Title: Schizosaccharomyces pombe rfc1 – Replication factor C subunit 1

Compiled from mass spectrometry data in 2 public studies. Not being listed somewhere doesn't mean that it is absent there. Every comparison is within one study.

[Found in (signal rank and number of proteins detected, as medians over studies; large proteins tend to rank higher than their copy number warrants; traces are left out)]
* cultured cells	no. 1800 of 3600 (1 study)

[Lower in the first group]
* phosphate-free medium for 8 h vs before starvation [Schizosaccharomyces pombe whole-cell lysates]: 1.3×
* phosphate-free medium for 12 h vs before starvation [Schizosaccharomyces pombe whole-cell lysates]: 1.3×
* phosphate-free medium for 24 h vs before starvation [Schizosaccharomyces pombe whole-cell lysates]: 1.3×